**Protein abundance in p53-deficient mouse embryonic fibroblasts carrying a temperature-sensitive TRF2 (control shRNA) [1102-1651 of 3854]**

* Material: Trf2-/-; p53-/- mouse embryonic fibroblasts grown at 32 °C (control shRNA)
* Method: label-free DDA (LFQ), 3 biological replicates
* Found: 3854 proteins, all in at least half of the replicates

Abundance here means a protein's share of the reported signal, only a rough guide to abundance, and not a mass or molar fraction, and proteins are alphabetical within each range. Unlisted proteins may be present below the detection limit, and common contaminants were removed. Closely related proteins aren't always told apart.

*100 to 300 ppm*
Gene name,Name
Abl2,Tyrosine-protein kinase ABL2
Acaa2,"3-ketoacyl-CoA thiolase, mitochondrial"
Acin1,Apoptotic chromatin condensation inducer in the nucleus
Acsf2,"Medium-chain acyl-CoA ligase ACSF2, mitochondrial"
Acy1,Aminoacylase-1
Ahctf1,Protein ELYS
Aifm2,Ferroptosis suppressor protein 1
Aldh16a1,Aldehyde dehydrogenase family 16 member A1
Ankfy1,Rabankyrin-5
Anp32e,Acidic leucine-rich nuclear phosphoprotein 32 family member E
Ap1m1,AP-1 complex subunit mu-1
Arglu1,Arginine and glutamate-rich protein 1
Atad3a,ATPase family AAA domain-containing protein 3A
Atp5me,"ATP synthase F(0) complex subunit e, mitochondrial"
Atxn2l,Ataxin-2-like protein
Bax,Apoptosis regulator BAX
Bin1,Myc box-dependent-interacting protein 1
Btf3l4,Transcription factor BTF3 homolog 4
Bysl,Bystin
Bzw2,eIF5-mimic protein 1
Camk2d,Calcium/calmodulin-dependent protein kinase type II subunit delta
Capza1,F-actin-capping protein subunit alpha-1
Cars1,"Cysteine--tRNA ligase, cytoplasmic"
Cat,Catalase
Cav1,Caveolin-1
Cavin2,Caveolae-associated protein 2
Cbfb,Core-binding factor subunit beta
Cbr1,Carbonyl reductase [NADPH] 1
Ccar1,Cell division cycle and apoptosis regulator protein 1
Cdc5l,Cell division cycle 5-like protein
Celf1,CUGBP Elav-like family member 1
Cers2,Ceramide synthase 2
Chchd2,Coiled-coil-helix-coiled-coil-helix domain-containing protein 2
Chlsn,Cholesin
Ciapin1,Anamorsin
Cisd1,CDGSH iron-sulfur domain-containing protein 1
Ckap5,Cytoskeleton-associated protein 5
Cks1b,Cyclin-dependent kinases regulatory subunit 1
Clint1,Clathrin interactor 1
Clpp,"ATP-dependent Clp protease proteolytic subunit, mitochondrial"
Cmpk1,UMP-CMP kinase
Cnot1,CCR4-NOT transcription complex subunit 1
Cnpy2,Protein canopy homolog 2
Col1a2,Collagen alpha-2(I) chain
Csrp2,Cysteine and glycine-rich protein 2
Ctbp2,C-terminal-binding protein 2
Ctnnd1,Catenin delta-1
Ctsl,Procathepsin L
Cul4b,Cullin-4B
Dad1,Dolichyl-diphosphooligosaccharide--protein glycosyltransferase subunit DAD1
Dap,Death-associated protein 1
Dcps,m7GpppX diphosphatase
Ddah1,"N(G),N(G)-dimethylarginine dimethylaminohydrolase 1"
Ddx18,ATP-dependent RNA helicase DDX18
Ddx42,ATP-dependent RNA helicase DDX42
Dek,Protein DEK
Dlst,"Dihydrolipoyllysine-residue succinyltransferase component of 2-oxoglutarate dehydrogenase complex, mitochondrial"
Dnajb11,DnaJ homolog subfamily B member 11
Dnajc2,DnaJ homolog subfamily C member 2
Drg2,Developmentally-regulated GTP-binding protein 2
Dync1li1,Cytoplasmic dynein 1 light intermediate chain 1
Dync1li2,Cytoplasmic dynein 1 light intermediate chain 2
Eef1e1,Eukaryotic translation elongation factor 1 epsilon-1
Erlin2,Erlin-2
Faf2,FAS-associated factor 2
Fam50a,Protein FAM50A
Fam98b,Protein FAM98B
Farp1,"FERM, ARHGEF and pleckstrin domain-containing protein 1"
Farsb,Phenylalanine--tRNA ligase beta subunit
Fstl1,Follistatin-related protein 1
Ftsj3,pre-rRNA 2'-O-ribose RNA methyltransferase FTSJ3
Gabarapl2,Gamma-aminobutyric acid receptor-associated protein-like 2
Gcat,"2-amino-3-ketobutyrate coenzyme A ligase, mitochondrial"
Get3,ATPase GET3
Get4,Golgi to ER traffic protein 4 homolog
Gfpt1,Glutamine--fructose-6-phosphate aminotransferase [isomerizing] 1
Gfus,GDP-L-fucose synthase
Gnl3,Guanine nucleotide-binding protein-like 3
Gns,N-acetylglucosamine-6-sulfatase
Gpd2,"Glycerol-3-phosphate dehydrogenase, mitochondrial"
Gps1,COP9 signalosome complex subunit 1
Gsk3b,Glycogen synthase kinase-3 beta
Gtpbp4,GTP-binding protein 4
Hat1,Histone acetyltransferase type B catalytic subunit
Hddc2,5'-deoxynucleotidase HDDC2
Heatr3,HEAT repeat-containing protein 3
Hmgcs1,"Hydroxymethylglutaryl-CoA synthase, cytoplasmic"
Hmgn1,Non-histone chromosomal protein HMG-14
Hmgn5,High mobility group nucleosome-binding domain-containing protein 5
Hnrnph2,Heterogeneous nuclear ribonucleoprotein H2
Hp1bp3,Heterochromatin protein 1-binding protein 3
Hspa14,Heat shock 70 kDa protein 14
Hspa4l,Heat shock 70 kDa protein 4L
Hsph1,Heat shock protein 105 kDa
Hyou1,Hypoxia up-regulated protein 1
Igf2bp2,Insulin-like growth factor 2 mRNA-binding protein 2
Ist1,IST1 homolog
Itga3,Integrin alpha-3
Kif2a,Kinesin-like protein KIF2A
Lbr,Delta(14)-sterol reductase LBR
Lin7c/Lin7a,Protein lin-7 homolog C
Lrp1,Prolow-density lipoprotein receptor-related protein 1
Lrrfip1,Leucine-rich repeat flightless-interacting protein 1
Lsm6,U6 snRNA-associated Sm-like protein LSm6
Lxn,Latexin
Mat2b,Methionine adenosyltransferase 2 subunit beta
Mcts1,Malignant T-cell-amplified sequence 1
Mdc1,Mediator of DNA damage checkpoint protein 1
Memo1,Protein MEMO1
Metap1,Methionine aminopeptidase 1
Mob1a/Mob1b,MOB kinase activator 1A
Morc3,MORC family CW-type zinc finger protein 3
Mpp1,55 kDa erythrocyte membrane protein
Mrps27,Small ribosomal subunit protein mS27
Mrto4,mRNA turnover protein 4 homolog
Mtch1,Mitochondrial carrier homolog 1
Mvp,Major vault protein
Mydgf,Myeloid-derived growth factor
Myg1,MYG1 exonuclease
Naa25,"N-alpha-acetyltransferase 25, NatB auxiliary subunit"
Ncapd2,Condensin complex subunit 1
Nckap1,Nck-associated protein 1
Ndufv1,"NADH dehydrogenase [ubiquinone] flavoprotein 1, mitochondrial"
Nf1,Neurofibromin
Nherf1,Na(+)/H(+) exchange regulatory cofactor NHE-RF1
Nip7,60S ribosome subunit biogenesis protein NIP7 homolog
Npepps,Puromycin-sensitive aminopeptidase
Nsf,Vesicle-fusing ATPase
Nup214,Nuclear pore complex protein Nup214
Pacsin2,Protein kinase C and casein kinase substrate in neurons protein 2
Pcolce,Procollagen C-endopeptidase enhancer 1
Pcyt1a,Choline-phosphate cytidylyltransferase A
Pdcd5,Programmed cell death protein 5
Pfdn6,Prefoldin subunit 6
Phf5a,PHD finger-like domain-containing protein 5A
Pin4,Peptidyl-prolyl cis-trans isomerase NIMA-interacting 4
Pmpcb,Mitochondrial-processing peptidase subunit beta
Polr2a,DNA-directed RNA polymerase II subunit RPB1
Polr2h,"DNA-directed RNA polymerases I, II, and III subunit RPABC3"
Polrmt,"DNA-directed RNA polymerase, mitochondrial"
Ppp1cc,Serine/threonine-protein phosphatase PP1-gamma catalytic subunit
Ppp1r12a,Protein phosphatase 1 regulatory subunit 12A
Ppp2r2a,Serine/threonine-protein phosphatase 2A 55 kDa regulatory subunit B alpha isoform
Prdx3,"Thioredoxin-dependent peroxide reductase, mitochondrial"
Psme3,Proteasome activator complex subunit 3
Ptgs2,Prostaglandin G/H synthase 2
Pura,Transcriptional activator protein Pur-alpha
Pym1,Partner of Y14 and mago
Rab18,Ras-related protein Rab-18
Rab21,Ras-related protein Rab-21
Rab35,Ras-related protein Rab-35
Rab5a,Ras-related protein Rab-5A
Rala,Ras-related protein Ral-A
Ranbp2,E3 SUMO-protein ligase RanBP2
Renbp,N-acylglucosamine 2-epimerase
Rfc2,Replication factor C subunit 2
Rheb,GTP-binding protein Rheb
Rif1,Telomere-associated protein RIF1
Rnmt,mRNA cap guanine-N(7) methyltransferase
RO60,RNA-binding protein Ro60
Rras2,Ras-related protein R-Ras2
Rrm1,Ribonucleoside-diphosphate reductase large subunit
Rrp12,RRP12-like protein
Rrs1,Ribosome biogenesis regulatory protein homolog
Rsu1,Ras suppressor protein 1
Safb,Scaffold attachment factor B1
Sbds,Ribosome maturation protein SBDS
Scp2,Sterol carrier protein 2
Sgta,Small glutamine-rich tetratricopeptide repeat-containing protein alpha
Sharpin,Sharpin
Slc25a1,"Tricarboxylate transport protein, mitochondrial"
Slc25a12,"Electrogenic aspartate/glutamate antiporter SLC25A12, mitochondrial"
Slk,STE20-like serine/threonine-protein kinase
Smarcc1,SWI/SNF complex subunit SMARCC1
Smarcd2,SWI/SNF-related matrix-associated actin-dependent regulator of chromatin subfamily D member 2
Smyd5,Protein-lysine N-trimethyltransferase SMYD5
Snap23,Synaptosomal-associated protein 23
Snrnp40,U5 small nuclear ribonucleoprotein 40 kDa protein
Snw1,SNW domain-containing protein 1
Sod2,"Superoxide dismutase [Mn], mitochondrial"
Spcs3,Signal peptidase complex subunit 3
Sri,Sorcin
Srpk1,SRSF protein kinase 1
Srrt,Serrate RNA effector molecule homolog
Ssbp1,"Single-stranded DNA-binding protein, mitochondrial"
Ssr4,Translocon-associated protein subunit delta
Ssrp1,FACT complex subunit SSRP1
Stub1,E3 ubiquitin-protein ligase CHIP
Sucla2,"Succinate--CoA ligase [ADP-forming] subunit beta, mitochondrial"
Sumo1,Small ubiquitin-related modifier 1
Surf6,Surfeit locus protein 6
Tbcd,Tubulin-specific chaperone D
Terf2,Telomeric repeat-binding factor 2
Thbs1,Thrombospondin-1
Timm13,Mitochondrial import inner membrane translocase subunit Tim13
Tiprl,TIP41-like protein
Tm9sf3,Transmembrane 9 superfamily member 3
Tmed5,Transmembrane emp24 domain-containing protein 5
Tnks1bp1,182 kDa tankyrase-1-binding protein
Tomm70,Mitochondrial import receptor subunit TOM70
Top1,DNA topoisomerase 1
Tor1b,Torsin-1B
Tpd52l2,Tumor protein D54
Tpr,Nucleoprotein TPR
Trap1,"Heat shock protein 75 kDa, mitochondrial"
Ttll12,Tubulin--tyrosine ligase-like protein 12
Twf2,Twinfilin-2
Txndc12,Thioredoxin domain-containing protein 12
Ubqln1,Ubiquilin-1
Ubtf,Nucleolar transcription factor 1
Ubxn1,UBX domain-containing protein 1
Ubxn4,UBX domain-containing protein 4
Uchl5,Ubiquitin carboxyl-terminal hydrolase isozyme L5
Uqcrfs1,"Cytochrome b-c1 complex subunit Rieske, mitochondrial"
Vta1,Vacuolar protein sorting-associated protein VTA1 homolog
Xpo7,Exportin-7
Xrn2,5'-3' exoribonuclease 2
Yars1,"Tyrosine--tRNA ligase, cytoplasmic"
Ykt6,Synaptobrevin homolog YKT6
Ythdf2,YTH domain-containing family protein 2

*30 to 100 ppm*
Gene,Protein
Acads,"Short-chain specific acyl-CoA dehydrogenase, mitochondrial"
Adissp,Adipose-secreted signaling protein
Adk,Adenosine kinase
Adprh,ADP-ribosylhydrolase ARH1
Afg3l2,Mitochondrial inner membrane m-AAA protease component AFG3L2
Agfg1,Arf-GAP domain and FG repeat-containing protein 1
Akap8,A-kinase anchor protein 8
Ankh,Mineralization regulator ANKH
Anxa10,Annexin A10
Anxa8,Annexin A8
Ap2s1,AP-2 complex subunit sigma
Ap3b1,AP-3 complex subunit beta-1
Ap3d1,AP-3 complex subunit delta-1
Ap3s1,AP-3 complex subunit sigma-1
Apmap,Adipocyte plasma membrane-associated protein
Arf6,ADP-ribosylation factor 6
Arfgap1,ADP-ribosylation factor GTPase-activating protein 1
Arhgef18,Rho guanine nucleotide exchange factor 18
Arhgef2,Rho guanine nucleotide exchange factor 2
Arid1b,AT-rich interactive domain-containing protein 1B
Arl2,ADP-ribosylation factor-like protein 2
Asah1,Acid ceramidase
Ascc3,Activating signal cointegrator 1 complex subunit 3
Atad1,Outer mitochondrial transmembrane helix translocase
Atp1b3,Sodium/potassium-transporting ATPase subunit beta-3
Atp2b1,Plasma membrane calcium-transporting ATPase 1
Atp5mf,"ATP synthase F(0) complex subunit f, mitochondrial"
Atp6v0d1,V-type proton ATPase subunit d 1
Atxn2,Ataxin-2
Bag3,BAG family molecular chaperone regulator 3
Baz1b,Tyrosine-protein kinase BAZ1B
Bles03,UPF0696 protein C11orf68 homolog
Bola1,BolA-like protein 1
Bop1,Ribosome biogenesis protein BOP1
Bud31,Protein BUD31 homolog
Cab39,Calcium-binding protein 39
Cav2,Caveolin-2
Ccdc124,Coiled-coil domain-containing protein 124
Ccdc47,PAT complex subunit CCDC47
Ccdc6,Coiled-coil domain-containing protein 6
Cdipt,CDP-diacylglycerol--inositol 3-phosphatidyltransferase
Cdk17,Cyclin-dependent kinase 17
Cdk4,Cyclin-dependent kinase 4
Cep170,Centrosomal protein of 170 kDa
Cfl2,Cofilin-2
Chchd6,MICOS complex subunit Mic25
Chmp1a,Charged multivesicular body protein 1a
Chmp2b,Charged multivesicular body protein 2b
Cltb,Clathrin light chain B
Cluh,Clustered mitochondria protein homolog
Cope,Coatomer subunit epsilon
Cops7a,COP9 signalosome complex subunit 7a
Cops8,COP9 signalosome complex subunit 8
Copz1,Coatomer subunit zeta-1
Cox5b,"Cytochrome c oxidase subunit 5B, mitochondrial"
Cox6b1,Cytochrome c oxidase subunit 6B1
Cpne3,Copine-3
Crk,Adapter molecule crk
Crtap,Cartilage-associated protein
Ctnnb1,Catenin beta-1
Cul2,Cullin-2
Cul3,Cullin-3
Cwc15,Spliceosome-associated protein CWC15 homolog
Cyc1,"Cytochrome c1, heme protein, mitochondrial"
Cyfip1/Cyfip2,Cytoplasmic FMR1-interacting protein 1
Dazap1,DAZ-associated protein 1
Dbnl,Drebrin-like protein
Dclk1,Serine/threonine-protein kinase DCLK1
Dctn1,Dynactin subunit 1
Ddx17,Probable ATP-dependent RNA helicase DDX17
Ddx46,Probable ATP-dependent RNA helicase DDX46
Dhps,Deoxyhypusine synthase
Dis3,Exosome complex exonuclease RRP44
Dmd,Dystrophin
Dnajb12,DnaJ homolog subfamily B member 12
Dnajc10,DnaJ homolog subfamily C member 10
Dnajc5,DnaJ homolog subfamily C member 5
Dnm1l,Dynamin-1-like protein
Dnmt1,DNA (cytosine-5)-methyltransferase 1
Dock7,Dedicator of cytokinesis protein 7
Dvl2,Segment polarity protein dishevelled homolog DVL-2
Dynlt1,Dynein light chain Tctex-type 1
Ebna1bp2,Probable rRNA-processing protein EBP2
Echs1,"Enoyl-CoA hydratase, mitochondrial"
Eci2,Enoyl-CoA delta isomerase 2
Eif2b1,Translation initiation factor eIF2B subunit alpha
Eif2b2,Translation initiation factor eIF2B subunit beta
Eif4e2,Eukaryotic translation initiation factor 4E type 2
Emc2,ER membrane protein complex subunit 2
Eno3,Beta-enolase
Epm2aip1,EPM2A-interacting protein 1
Eps15l1,Epidermal growth factor receptor substrate 15-like 1
Eps8,Epidermal growth factor receptor kinase substrate 8
Eps8l2,Epidermal growth factor receptor kinase substrate 8-like protein 2
Erp44,Endoplasmic reticulum resident protein 44
Esyt1,Extended synaptotagmin-1
Fads2,Acyl-CoA 6-desaturase
Fam107b,Protein FAM107B
Fam114a1,Protein Noxp20
FAM120A,Constitutive coactivator of PPAR-gamma-like protein 1
Fech,"Ferrochelatase, mitochondrial"
Fhl3,Four and a half LIM domains protein 3
Fip1l1,Pre-mRNA 3'-end-processing factor FIP1
Fkbp11,Peptidyl-prolyl cis-trans isomerase FKBP11
Fmr1,Fragile X messenger ribonucleoprotein 1
Gar1,H/ACA ribonucleoprotein complex subunit 1
Gdi1,Rab GDP dissociation inhibitor alpha
Gfm1,"Elongation factor G, mitochondrial"
Gipc1,PDZ domain-containing protein GIPC1
Glod4,Glyoxalase domain-containing protein 4
Gna11,Guanine nucleotide-binding protein subunit alpha-11
Gnai3,Guanine nucleotide-binding protein G(i) subunit alpha-3
Gnl2,Nucleolar GTP-binding protein 2
Grb2,Growth factor receptor-bound protein 2
Gsta4,Glutathione S-transferase A4
Gstm2,Glutathione S-transferase Mu 2
Gstm5,Glutathione S-transferase Mu 5
Gtf2f1,General transcription factor IIF subunit 1
Gtf2f2,General transcription factor IIF subunit 2
Guk1,Guanylate kinase
Hmox2,Heme oxygenase 2
Iars2,"Isoleucine--tRNA ligase, mitochondrial"
Ifitm3,Interferon-induced transmembrane protein 3
Igbp1,Immunoglobulin-binding protein 1
Ilk,Scaffold protein ILK
Isyna1,Inositol-3-phosphate synthase 1
Itpa,Inosine triphosphate pyrophosphatase
Itpr3,"Inositol 1,4,5-trisphosphate-gated calcium channel ITPR3"
Itsn1,Intersectin-1
Jpt1,Jupiter microtubule associated homolog 1
Jup,Junction plakoglobin
Kgd4,Alpha-ketoglutarate dehydrogenase component 4
Larp1,La-related protein 1
Larp4,La-related protein 4
Ldhb,L-lactate dehydrogenase B chain
Letm1,Mitochondrial proton/calcium exchanger protein
Lig1,DNA ligase 1
Limd2,LIM domain-containing protein 2
Lims1,LIM and senescent cell antigen-like-containing domain protein 1
Llph,Protein LLP homolog
Lman2,Vesicular integral-membrane protein VIP36
Lmf2,Lipase maturation factor 2
Lmnb2,Lamin-B2
Lpp,Lipoma-preferred partner homolog
Lrrc47,Leucine-rich repeat-containing protein 47
Lsm2,U6 snRNA-associated Sm-like protein LSm2
Lss,Lanosterol synthase
Luc7l3,Luc7-like protein 3
M6pr,Cation-dependent mannose-6-phosphate receptor
Mad2l1,Mitotic spindle assembly checkpoint protein MAD2A
Manf,Mesencephalic astrocyte-derived neurotrophic factor
Map1lc3b/Map1lc3a,Microtubule-associated protein 1 light chain 3 beta
Map1s,Microtubule-associated protein 1S
Map2k2,Dual specificity mitogen-activated protein kinase kinase 2
Map2k4,Dual specificity mitogen-activated protein kinase kinase 4
Map2k6,Dual specificity mitogen-activated protein kinase kinase 6
Mapk3,Mitogen-activated protein kinase 3
Me2,"NAD-dependent malic enzyme, mitochondrial"
Mesd,LRP chaperone MESD
Mfap1b/Mfap1a,Microfibrillar-associated protein 1B
Micu1,"Calcium uptake protein 1, mitochondrial"
Mrc2,C-type mannose receptor 2
Mtpn,Myotrophin
Ncaph,Condensin complex subunit 2
Ncln,BOS complex subunit NCLN
Ndufa13,NADH dehydrogenase [ubiquinone] 1 alpha subcomplex subunit 13
Ndufa2,NADH dehydrogenase [ubiquinone] 1 alpha subcomplex subunit 2
Ndufs3,"NADH dehydrogenase [ubiquinone] iron-sulfur protein 3, mitochondrial"
Ndufv2,"NADH dehydrogenase [ubiquinone] flavoprotein 2, mitochondrial"
Nes,Nestin
Nfkb1,Nuclear factor NF-kappa-B p105 subunit
Niban1,Protein Niban 1
Nifk,MKI67 FHA domain-interacting nucleolar phosphoprotein
Nob1,RNA-binding protein NOB1
Nop16,Nucleolar protein 16
Nptn,Neuroplastin
Nras/Hras,GTPase NRas
Nrbp1,Nuclear receptor-binding protein
Nrdc,Nardilysin
Nsdhl,"Sterol-4-alpha-carboxylate 3-dehydrogenase, decarboxylating"
Nudcd1,NudC domain-containing protein 1
Nudcd2,NudC domain-containing protein 2
Nudt4,Diphosphoinositol polyphosphate phosphohydrolase 2
Nup133,Nuclear pore complex protein Nup133
Nup50,Nuclear pore complex protein Nup50
Osbp,Oxysterol-binding protein 1
Otud4,OTU domain-containing protein 4
Oxr1,Oxidation resistance protein 1
P3h1,Prolyl 3-hydroxylase 1
Pafah1b2,Platelet-activating factor acetylhydrolase IB subunit alpha2
Pbdc1,Protein PBDC1
Pdcd10,Programmed cell death protein 10
Pdcl3,Phosducin-like protein 3
Pds5b,Sister chromatid cohesion protein PDS5 homolog B
Pdxdc1,Pyridoxal-dependent decarboxylase domain-containing protein 1
Pgm3,Phosphoacetylglucosamine mutase
Pgp,Glycerol-3-phosphate phosphatase
Pgrmc2,Membrane-associated progesterone receptor component 2
Pir,Pirin
Pitrm1,"Presequence protease, mitochondrial"
Plod3,Multifunctional procollagen lysine hydroxylase and glycosyltransferase LH3
Plpbp,Pyridoxal phosphate homeostasis protein
Pno1,RNA-binding protein PNO1
Poldip3,Polymerase delta-interacting protein 3
Polr1a,DNA-directed RNA polymerase I subunit RPA1
Polr2b,DNA-directed RNA polymerase II subunit RPB2
Polr2c,DNA-directed RNA polymerase II subunit RPB3
Polr2e,"DNA-directed RNA polymerases I, II, and III subunit RPABC1"
Ppa2,"Inorganic pyrophosphatase 2, mitochondrial"
Ppip5k2,Inositol hexakisphosphate and diphosphoinositol-pentakisphosphate kinase 2
Ppm1a,Protein phosphatase 1A
Ppm1g,Protein phosphatase 1G
Ppp1r18,Phostensin
Ppp2r5c,Serine/threonine-protein phosphatase 2A 56 kDa regulatory subunit gamma isoform
Ppp4r1,Serine/threonine-protein phosphatase 4 regulatory subunit 1
Ppp5c,Serine/threonine-protein phosphatase 5
Prkaa1,5'-AMP-activated protein kinase catalytic subunit alpha-1
Prkacb,cAMP-dependent protein kinase catalytic subunit beta
Prkag1,5'-AMP-activated protein kinase subunit gamma-1
Prkrip1,PRKR-interacting protein 1
Prmt5,Protein arginine N-methyltransferase 5
Prpf31,U4/U6 small nuclear ribonucleoprotein Prp31
Prpsap1,Phosphoribosyl pyrophosphate synthase-associated protein 1
Psmd9,26S proteasome non-ATPase regulatory subunit 9
Psme1,Proteasome activator complex subunit 1
Pum3,Pumilio homolog 3
Pwp2,Periodic tryptophan protein 2 homolog
Qdpr,Dihydropteridine reductase
Qki,KH domain-containing RNA-binding protein QKI
Rab32,Ras-related protein Rab-32
Rab3b,Ras-related protein Rab-3B
Rab9a,Ras-related protein Rab-9A
Rbm12,RNA-binding protein 12
Rbm15,RNA-binding protein 15
Rbm17,Splicing factor 45
Rbpj,Recombining binding protein suppressor of hairless
Rcn1,Reticulocalbin-1
Rer1,Protein RER1
Rin1,Ras and Rab interactor 1
Rock1,Rho-associated protein kinase 1
Rpa1,Replication protein A 70 kDa DNA-binding subunit
Rpf2,Ribosome production factor 2 homolog
Rpl7l1,Large ribosomal subunit protein uL30-like 1
Rrp7a,Ribosomal RNA-processing protein 7 homolog A
Rrp9,U3 small nucleolar RNA-interacting protein 2
Sar1b,Small COPII coat GTPase SAR1B
Sec11a,Signal peptidase complex catalytic subunit SEC11A
Sec13,Protein SEC13 homolog
Sec23a,Protein transport protein Sec23A
Sec23ip,SEC23-interacting protein
Serinc1,Serine incorporator 1
Sfr1,Swi5-dependent recombination DNA repair protein 1 homolog
Sh3gl1,Endophilin-A2
Sh3glb2,Endophilin-B2
Sh3pxd2b,SH3 and PX domain-containing protein 2B
Shmt1,"Serine hydroxymethyltransferase, cytosolic"
Slc38a2,Sodium-coupled neutral amino acid symporter 2
Slc39a7,Zinc transporter SLC39A7
Slc6a6,Sodium- and chloride-dependent taurine transporter
Slc7a5,Large neutral amino acids transporter small subunit 1
Smap,Small acidic protein
Smarcb1,SWI/SNF-related matrix-associated actin-dependent regulator of chromatin subfamily B member 1
Smarce1,SWI/SNF-related matrix-associated actin-dependent regulator of chromatin subfamily E member 1
Smc3,Structural maintenance of chromosomes protein 3
Smu1,WD40 repeat-containing protein SMU1
Snx1,Sorting nexin-1
Son,Protein SON
Sparc,SPARC
Spart,Spartin
Spcs2,Signal peptidase complex subunit 2
Sra1,Steroid receptor RNA activator 1
Src,Proto-oncogene tyrosine-protein kinase Src
Srp54,Signal recognition particle subunit SRP54
Srprb,Signal recognition particle receptor subunit beta
Srsf10,Serine/arginine-rich splicing factor 10
Stat3,Signal transducer and activator of transcription 3
Stau1,Double-stranded RNA-binding protein Staufen homolog 1
Stk3,Serine/threonine-protein kinase 3
Stk39,STE20/SPS1-related proline-alanine-rich protein kinase
Stn1,CST complex subunit STN1
Stoml2,"Stomatin-like protein 2, mitochondrial"
Suclg2,"Succinate--CoA ligase [GDP-forming] subunit beta, mitochondrial"
Sugt1,Protein SGT1 homolog
Sun2,SUN domain-containing protein 2
Szrd1,SUZ RNA-binding domain-containing
Tagln,Transgelin
Tax1bp3,Tax1-binding protein 3
Tbl1x,F-box-like/WD repeat-containing protein TBL1X
Tcerg1,Transcription elongation regulator 1
Tfam,"Transcription factor A, mitochondrial"
Tia1/Tial1,Cytotoxic granule associated RNA binding protein TIA1
Timm44,Mitochondrial import inner membrane translocase subunit TIM44
Tjp1,Tight junction protein 1
Tma16,Translation machinery-associated protein 16
Tmem106b,Transmembrane protein 106B
Tmem33,Transmembrane protein 33
Tmod3,Tropomodulin-3
Tmx1,Thioredoxin-related transmembrane protein 1
Tpp1,Tripeptidyl-peptidase 1
Tpx2,Targeting protein for Xklp2
Tra2a,Transformer-2 protein homolog alpha
Trim25,E3 ubiquitin/ISG15 ligase TRIM25
Tsfm,"Elongation factor Ts, mitochondrial"
Tsg101,Tumor susceptibility gene 101 protein
Tuba4a,Tubulin alpha-4A chain
Txlna,Alpha-taxilin
Tyms,Thymidylate synthase
U2surp,U2 snRNP-associated SURP motif-containing protein
Ubap2,Ubiquitin-associated protein 2
Ubr4,E3 ubiquitin-protein ligase UBR4
Uchl1,Ubiquitin carboxyl-terminal hydrolase isozyme L1
Uchl3,Ubiquitin carboxyl-terminal hydrolase isozyme L3
Ufm1,Ubiquitin-fold modifier 1
Uggt1,UDP-glucose:glycoprotein glucosyltransferase 1
Uhrf1,E3 ubiquitin-protein ligase UHRF1
Uqcrb,Cytochrome b-c1 complex subunit 7
Usp15,Ubiquitin carboxyl-terminal hydrolase 15
Utp18,U3 small nucleolar RNA-associated protein 18 homolog
Utp20,Small subunit processome component 20 homolog
Utp4,U3 small nucleolar RNA-associated protein 4 homolog
Vasp,Vasodilator-stimulated phosphoprotein
Vps4b,Vacuolar protein sorting-associated protein 4B
Vps53,Vacuolar protein sorting-associated protein 53 homolog
Wdr18,WD repeat-containing protein 18
Wdr3,WD repeat-containing protein 3
Xrcc6,X-ray repair cross-complementing protein 6
Yme1l1,ATP-dependent zinc metalloprotease YME1L1
Ythdf3,YTH domain-containing family protein 3
Zc3h18,Zinc finger CCCH domain-containing protein 18
Zwint,Outer kinetochore KNL1 complex subunit ZWINT